Title: PE 16:0_20:4;O

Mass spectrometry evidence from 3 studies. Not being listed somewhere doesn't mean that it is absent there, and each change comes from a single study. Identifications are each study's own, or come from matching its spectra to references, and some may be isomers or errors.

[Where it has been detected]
MDA-MB-231 cells (Homo sapiens) [1 study]
liver (Mus musculus) [1 study]

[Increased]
human MDA-MB-231 breast cancer cells | 1 µM RSL3 vs DMSO, 2 h | 1.7x (n=5)
human MDA-MB-231 breast cancer cells | 1 µM RSL3 vs DMSO, 4 h | 1.8x (n=3)
human MDA-MB-231 breast cancer cells | 10 µM RSL3 vs DMSO, 2 h | 1.8x (n=6)
human MDA-MB-231 breast cancer cells | 1 µM RSL3 (2 h) vs DMSO | 3.9x (n=6)
human MDA-MB-231 breast cancer cells | 10 µM RSL3 (2 h) vs DMSO | 2.8x (n=3)
human MDA-MB-231 breast cancer cells | 1 µM compound 1 (2 h) vs DMSO | 5.3x (n=3)
human MDA-MB-231 breast cancer cells | 3 µM compound 1 (2 h) vs DMSO | 7.6x (n=3); this study has 8 more such comparisons

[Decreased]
human MDA-MB-231 breast cancer cells | Zeb1 knockdown vs control shRNA, DMSO, 2 h | 2.5x (n=3)
human MDA-MB-231 breast cancer cells | Zeb1 knockdown vs control shRNA, 1 µM RSL3, 2 h | 4.7x (n=3)
human MDA-MB-231 breast cancer cells | RSL3 plus ferrostatin-1 vs RSL3 alone, 1 µM RSL3 for 2 h | 4.9x (n=3)